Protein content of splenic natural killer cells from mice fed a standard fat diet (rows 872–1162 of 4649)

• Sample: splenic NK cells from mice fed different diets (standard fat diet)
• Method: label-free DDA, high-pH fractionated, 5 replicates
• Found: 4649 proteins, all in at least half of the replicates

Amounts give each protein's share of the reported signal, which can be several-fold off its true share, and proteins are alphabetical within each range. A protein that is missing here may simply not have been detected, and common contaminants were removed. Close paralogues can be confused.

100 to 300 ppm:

| gene | name |
| --- | --- |
| Acsf2 | Medium-chain acyl-CoA ligase ACSF2, mitochondrial |
| Adprh | ADP-ribosylhydrolase ARH1 |
| Agpat3 | 1-acyl-sn-glycerol-3-phosphate acyltransferase gamma |
| Ahsa1 | Activator of 90 kDa heat shock protein ATPase homolog 1 |
| Anp32e | Acidic leucine-rich nuclear phosphoprotein 32 family member E |
| Atxn2l | Ataxin-2-like protein |
| Baz1b | Tyrosine-protein kinase BAZ1B |
| Btf3l4 | Transcription factor BTF3 homolog 4 |
| Casp3 | Caspase-3 |
| Cbfb | Core-binding factor subunit beta |
| Cpne3 | Copine-3 |
| Csnk2a1 | Casein kinase II subunit alpha |
| Cul3 | Cullin-3 |
| Ddx19a | ATP-dependent RNA helicase DDX19A |
| Ddx39a | ATP-dependent RNA helicase DDX39A |
| Dkc1 | H/ACA ribonucleoprotein complex subunit DKC1 |
| Dnajc3 | DnaJ homolog subfamily C member 3 |
| Eif3e | Eukaryotic translation initiation factor 3 subunit E |
| Eloc | Elongin-C |
| Fkbp1a | Peptidyl-prolyl cis-trans isomerase FKBP1A |
| G3bp1 | Ras GTPase-activating protein-binding protein 1 |
| Gtf2f2 | General transcription factor IIF subunit 2 |
| Hsd17b12 | Very-long-chain 3-oxoacyl-CoA reductase |
| Mapk3 | Mitogen-activated protein kinase 3 |
| Mtap | S-methyl-5'-thioadenosine phosphorylase |
| Myo18a | Unconventional myosin-XVIIIa |
| Naa15 | N-alpha-acetyltransferase 15, NatA auxiliary subunit |
| Nt5c3a | Cytosolic 5'-nucleotidase 3A |
| Ola1 | Obg-like ATPase 1 |
| Pdap1 | 28 kDa heat- and acid-stable phosphoprotein |
| Pdcd5 | Programmed cell death protein 5 |
| Rab1a | Ras-related protein Rab-1A |
| Ranbp3 | Ran-binding protein 3 |
| Rassf2 | Ras association domain-containing protein 2 |
| Rpl38 | Large ribosomal subunit protein eL38 |
| Rps26 | Small ribosomal subunit protein eS26 |
| Safb | Scaffold attachment factor B1 |
| Sap18 | Histone deacetylase complex subunit SAP18 |
| Sbds | Ribosome maturation protein SBDS |
| Sfxn1 | Sideroflexin-1 |
| Sh3kbp1 | SH3 domain-containing kinase-binding protein 1 |
| Slc3a2 | Amino acid transporter heavy chain SLC3A2 |
| Snrnp40 | U5 small nuclear ribonucleoprotein 40 kDa protein |
| Sp110 | Sp110 nuclear body protein |
| Tap1 | Antigen peptide transporter 1 |
| Tnpo1 | Transportin-1 |
| Tor1aip1 | Torsin-1A-interacting protein 1 |
| Uqcrfs1 | Cytochrome b-c1 complex subunit Rieske, mitochondrial |

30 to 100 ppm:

| gene | protein name |
| --- | --- |
| Abcf2 | ATP-binding cassette sub-family F member 2 |
| Abi1 | Abl interactor 1 |
| Abr | Active breakpoint cluster region-related protein |
| Acaa1a/Acaa1b | 3-ketoacyl-CoA thiolase A, peroxisomal |
| Acadm | Medium-chain specific acyl-CoA dehydrogenase, mitochondrial |
| Acap1 | Arf-GAP with coiled-coil, ANK repeat and PH domain-containing protein 1 |
| Acot2 | Acyl-coenzyme A thioesterase 2, mitochondrial |
| Actl6a | Actin-like protein 6A |
| Add1 | Alpha-adducin |
| Add3 | Gamma-adducin |
| Adsl | Adenylosuccinate lyase |
| Afg2a | ATPase family gene 2 protein homolog A |
| Afg3l2 | Mitochondrial inner membrane m-AAA protease component AFG3L2 |
| Ahctf1 | Protein ELYS |
| Aifm1 | Apoptosis-inducing factor 1, mitochondrial |
| Aimp1 | Aminoacyl tRNA synthase complex-interacting multifunctional protein 1 |
| Akap13 | A-kinase anchor protein 13 |
| Akr1a1 | Aldo-keto reductase family 1 member A1 |
| Anxa7 | Annexin A7 |
| Ap2a1 | AP-2 complex subunit alpha-1 |
| Ap2b1 | AP-2 complex subunit beta |
| Ap3b1 | AP-3 complex subunit beta-1 |
| Apbb1ip | Amyloid beta A4 precursor protein-binding family B member 1-interacting protein |
| Arid1a | AT-rich interactive domain-containing protein 1A |
| Arpc3 | Actin-related protein 2/3 complex subunit 3 |
| Arpc5l | Actin-related protein 2/3 complex subunit 5-like protein |
| Arrb2 | Beta-arrestin-2 |
| Atl3 | Atlastin-3 |
| Atp5pd | ATP synthase peripheral stalk subunit d, mitochondrial |
| Atp6v1b2 | V-type proton ATPase subunit B, brain isoform |
| Bpnt1 | 3'(2'),5'-bisphosphate nucleotidase 1 |
| Brd4 | Bromodomain-containing protein 4 |
| Bzw2 | eIF5-mimic protein 1 |
| C1qbp | Complement component 1 Q subcomponent-binding protein, mitochondrial |
| Cab39 | Calcium-binding protein 39 |
| Cat | Catalase |
| Cbr1 | Carbonyl reductase [NADPH] 1 |
| Cbx5 | Chromobox protein homolog 5 |
| Ccdc12 | Coiled-coil domain-containing protein 12 |
| Ccdc88b | Coiled-coil domain-containing protein 88B |
| Cd47 | Leukocyte surface antigen CD47 |
| Cdkn2aip | CDKN2A-interacting protein |
| Cdv3 | Protein CDV3 |
| Chchd3 | MICOS complex subunit Mic19 |
| Chmp1b2 | Charged multivesicular body protein 1B2 |
| Ckap5 | Cytoskeleton-associated protein 5 |
| Clint1 | Clathrin interactor 1 |
| Clip1 | CAP-Gly domain-containing linker protein 1 |
| Cnot1 | CCR4-NOT transcription complex subunit 1 |
| Cope | Coatomer subunit epsilon |
| Creb1 | Cyclic AMP-responsive element-binding protein 1 |
| Crlf3 | Cytokine receptor-like factor 3 |
| Cstf3 | Cleavage stimulation factor subunit 3 |
| Ctbp1 | C-terminal-binding protein 1 |
| Ctps2 | CTP synthase 2 |
| Ctsw | Cathepsin W |
| Cycs | Cytochrome c, somatic |
| Dcxr | L-xylulose reductase |
| Ddx18 | ATP-dependent RNA helicase DDX18 |
| Dnm1l | Dynamin-1-like protein |
| Dok2 | Docking protein 2 |
| Eif2a | Eukaryotic translation initiation factor 2A |
| Eif3f | Eukaryotic translation initiation factor 3 subunit F |
| Eif4a2 | Eukaryotic initiation factor 4A-II |
| Eif4e | Eukaryotic translation initiation factor 4E |
| Eml4 | Echinoderm microtubule-associated protein-like 4 |
| Epb41 | Protein 4.1 |
| Eps15l1 | Epidermal growth factor receptor substrate 15-like 1 |
| Erh | Enhancer of rudimentary homolog |
| Etfdh | Electron transfer flavoprotein-ubiquinone oxidoreductase, mitochondrial |
| Ets1 | Protein C-ets-1 |
| Ewsr1 | RNA-binding protein EWS |
| Fam107b | Protein FAM107B |
| FAM120A | Constitutive coactivator of PPAR-gamma-like protein 1 |
| Fau | Ubiquitin-like FUBI-ribosomal protein eS30 fusion protein |
| Fkbp3 | Peptidyl-prolyl cis-trans isomerase FKBP3 |
| Gabarapl2 | Gamma-aminobutyric acid receptor-associated protein-like 2 |
| Gabpa | GA-binding protein alpha chain |
| Gbp2 | Guanylate-binding protein 2 |
| Gcn1 | Stalled ribosome sensor GCN1 |
| Ggh | Gamma-glutamyl hydrolase |
| Git2 | ARF GTPase-activating protein GIT2 |
| Glipr2 | Golgi-associated plant pathogenesis-related protein 1 |
| Gls | Glutaminase kidney isoform, mitochondrial |
| Glyr1 | Cytokine-like nuclear factor N-PAC |
| Gmppb | Mannose-1-phosphate guanylyltransferase catalytic subunit beta |
| Gpx4 | Phospholipid hydroperoxide glutathione peroxidase GPX4 |
| Grap2 | GRB2-related adaptor protein 2 |
| Grk2 | Beta-adrenergic receptor kinase 1 |
| Gsdmd | Gasdermin-D |
| Gtpbp1 | GTP-binding protein 1 |
| Gtpbp4 | GTP-binding protein 4 |
| H2bc26 | Histone H2B type 3-B |
| Hectd1 | E3 ubiquitin-protein ligase HECTD1 |
| Hip1r | Huntingtin-interacting protein 1-related protein |
| Hmgb3 | High mobility group protein B3 |
| Hnrnph2 | Heterogeneous nuclear ribonucleoprotein H2 |
| Hnrnpll | Heterogeneous nuclear ribonucleoprotein L-like |
| Hpf1 | Histone PARylation factor 1 |
| Idh2 | Isocitrate dehydrogenase [NADP], mitochondrial |
| Ik | Protein Red |
| Ikzf1 | DNA-binding protein Ikaros |
| Inpp1 | Inositol polyphosphate 1-phosphatase |
| Inpp5b | Type II inositol 1,4,5-trisphosphate 5-phosphatase |
| Irf8 | Interferon regulatory factor 8 |
| Itgax | Integrin alpha-X |
| Ivd | Isovaleryl-CoA dehydrogenase, mitochondrial |
| Kctd12 | BTB/POZ domain-containing protein KCTD12 |
| Klra3 | Killer cell lectin-like receptor 3 |
| Klra4 | Killer cell lectin-like receptor 4 |
| Klra7 | Killer cell lectin-like receptor 7 |
| Kras | GTPase KRas |
| Lap3 | Cytosol aminopeptidase |
| Larp1 | La-related protein 1 |
| Letm1 | Mitochondrial proton/calcium exchanger protein |
| Limd2 | LIM domain-containing protein 2 |
| Lonp1 | Lon protease homolog, mitochondrial |
| Lrpprc | Leucine-rich PPR motif-containing protein, mitochondrial |
| Lrrc47 | Leucine-rich repeat-containing protein 47 |
| Lrrc8c | Volume-regulated anion channel subunit LRRC8C |
| Manf | Mesencephalic astrocyte-derived neurotrophic factor |
| Mapkapk2 | MAP kinase-activated protein kinase 2 |
| Mark2 | Serine/threonine-protein kinase MARK2 |
| Mbd2 | Methyl-CpG-binding domain protein 2 |
| Mlec | Malectin |
| Mocs3 | Adenylyltransferase and sulfurtransferase MOCS3 |
| Mri1 | Methylthioribose-1-phosphate isomerase |
| Mtdh | Protein LYRIC |
| Mtrex | Exosome RNA helicase MTR4 |
| Myo1f | Unconventional myosin-If |
| Naa50 | N-alpha-acetyltransferase 50 |
| Nap1l1 | Nucleosome assembly protein 1-like 1 |
| Nars1 | Asparagine--tRNA ligase, cytoplasmic |
| Nbeal2 | Neurobeachin-like protein 2 |
| Ncbp1 | Nuclear cap-binding protein subunit 1 |
| Ndufs1 | NADH-ubiquinone oxidoreductase 75 kDa subunit, mitochondrial |
| Nfil3 | Nuclear factor interleukin-3-regulated protein |
| Npepps | Puromycin-sensitive aminopeptidase |
| Nsun2 | RNA cytosine C(5)-methyltransferase NSUN2 |
| Nt5c | 5'(3')-deoxyribonucleotidase, cytosolic type |
| Nucb1 | Nucleobindin-1 |
| Nup50 | Nuclear pore complex protein Nup50 |
| Nup98 | Nuclear pore complex protein Nup98-Nup96 |
| Opa1 | Dynamin-like GTPase OPA1, mitochondrial |
| Osbp | Oxysterol-binding protein 1 |
| Osbpl3 | Oxysterol-binding protein-related protein 3 |
| Otub1 | Ubiquitin thioesterase OTUB1 |
| Oxsr1 | Serine/threonine-protein kinase OSR1 |
| Pde2a | cGMP-dependent 3',5'-cyclic phosphodiesterase |
| Pfkl | ATP-dependent 6-phosphofructokinase, liver type |
| Pgm1 | Phosphoglucomutase-1 |
| Pik3cd | Phosphatidylinositol 4,5-bisphosphate 3-kinase catalytic subunit delta isoform |
| Pld3 | 5'-3' exonuclease PLD3 |
| Pnp | Purine nucleoside phosphorylase |
| Poldip3 | Polymerase delta-interacting protein 3 |
| Ppp1r18 | Phostensin |
| Ppp1r7 | Protein phosphatase 1 regulatory subunit 7 |
| Ppp2r2a | Serine/threonine-protein phosphatase 2A 55 kDa regulatory subunit B alpha isoform |
| Ppp6r1 | Serine/threonine-protein phosphatase 6 regulatory subunit 1 |
| Prdx6 | Peroxiredoxin-6 |
| Prpf3 | U4/U6 small nuclear ribonucleoprotein Prp3 |
| Prpsap2 | Phosphoribosyl pyrophosphate synthase-associated protein 2 |
| Psat1 | Phosphoserine aminotransferase |
| Psmb10 | Proteasome subunit beta type-10 |
| Psmb2 | Proteasome subunit beta type-2 |
| Psmb7 | Proteasome subunit beta type-7 |
| Psmd14 | 26S proteasome non-ATPase regulatory subunit 14 |
| Psmd6 | 26S proteasome non-ATPase regulatory subunit 6 |
| Psmd7 | 26S proteasome non-ATPase regulatory subunit 7 |
| Pspc1 | Paraspeckle component 1 |
| Ptpn1 | Tyrosine-protein phosphatase non-receptor type 1 |
| Ptpn12 | Tyrosine-protein phosphatase non-receptor type 12 |
| Rab10 | Ras-related protein Rab-10 |
| Rab27a | Ras-related protein Rab-27A |
| Rad21 | Double-strand-break repair protein rad21 homolog |
| Rad23b | UV excision repair protein RAD23 homolog B |
| Rap1gap2 | Rap1 GTPase-activating protein 2 |
| Rap2c | Ras-related protein Rap-2c |
| Rasal3 | RAS protein activator like-3 |
| Rbm17 | Splicing factor 45 |
| Rcsd1 | CapZ-interacting protein |
| Rgs3 | Regulator of G-protein signaling 3 |
| Rpl36 | Large ribosomal subunit protein eL36 |
| Rpl36a | Large ribosomal subunit protein eL42 |
| Rps15 | Small ribosomal subunit protein uS19 |
| Rps17 | Small ribosomal subunit protein eS17 |
| S100a6 | Protein S100-A6 |
| Sar1a | Small COPII coat GTPase SAR1A |
| Sart1 | U4/U6.U5 tri-snRNP-associated protein 1 |
| Scp2 | Sterol carrier protein 2 |
| Sdf2l1 | Stromal cell-derived factor 2-like protein 1 |
| Sec23b | Protein transport protein Sec23B |
| Sec61a1 | Protein transport protein Sec61 subunit alpha isoform 1 |
| Sephs1 | Selenide, water dikinase 1 |
| Sf3b4 | Splicing factor 3B subunit 4 |
| Sgpl1 | Sphingosine-1-phosphate lyase 1 |
| Sh2d1a | SH2 domain-containing protein 1A |
| Sin3a | Paired amphipathic helix protein Sin3a |
| Sltm | SAFB-like transcription modulator |
| Smap | Small acidic protein |
| Smarce1 | SWI/SNF-related matrix-associated actin-dependent regulator of chromatin subfamily E member 1 |
| Sms | Spermine synthase |
| Spag9 | C-Jun-amino-terminal kinase-interacting protein 4 |
| Spcs3 | Signal peptidase complex subunit 3 |
| Srm | Spermidine synthase |
| Srp54 | Signal recognition particle subunit SRP54 |
| Srprb | Signal recognition particle receptor subunit beta |
| Stat5a | Signal transducer and activator of transcription 5A |
| Stim1 | Stromal interaction molecule 1 |
| Stk17b | Serine/threonine-protein kinase 17B |
| Stmn1 | Stathmin |
| Syne3 | Nesprin-3 |
| Tbcb | Tubulin-folding cofactor B |
| Tiprl | TIP41-like protein |
| Tma7 | Translation machinery-associated protein 7 |
| Tmod3 | Tropomodulin-3 |
| Tmx1 | Thioredoxin-related transmembrane protein 1 |
| Tomm70 | Mitochondrial import receptor subunit TOM70 |
| Trip12 | E3 ubiquitin-protein ligase TRIP12 |
| Trnt1 | CCA tRNA nucleotidyltransferase 1, mitochondrial |
| Tsnax | Translin-associated protein X |
| Tuba4a | Tubulin alpha-4A chain |
| Txndc17 | Thioredoxin domain-containing protein 17 |
| U2surp | U2 snRNP-associated SURP motif-containing protein |
| Uba6 | Ubiquitin-like modifier-activating enzyme 6 |
| Ubap2l | Ubiquitin-associated protein 2-like |
| Ube2l3 | Ubiquitin-conjugating enzyme E2 L3 |
| Ube2m | NEDD8-conjugating enzyme Ubc12 |
| Ubr4 | E3 ubiquitin-protein ligase UBR4 |
| Uchl3/Uchl4 | Ubiquitin carboxyl-terminal hydrolase isozyme L3 |
| Ugt1a7 | UDP-glucuronosyltransferase 1A7 |
| Umps | Uridine 5'-monophosphate synthase |
| Usp47 | Ubiquitin carboxyl-terminal hydrolase 47 |
| Usp9x | Ubiquitin carboxyl-terminal hydrolase 9X |
| Vps29 | Vacuolar protein sorting-associated protein 29 |
| Wasf2 | Actin-binding protein WASF2 |
| Wbp11 | WW domain-binding protein 11 |
| Wnk1 | Serine/threonine-protein kinase WNK1 |
| Xdh | Xanthine dehydrogenase/oxidase |
| Zc3h11a | Zinc finger CCCH domain-containing protein 11A |
| Zc3h18 | Zinc finger CCCH domain-containing protein 18 |
| Zc3hav1 | Zinc finger CCCH-type antiviral protein 1 |
| Znf207 | BUB3-interacting and GLEBS motif-containing protein ZNF207 |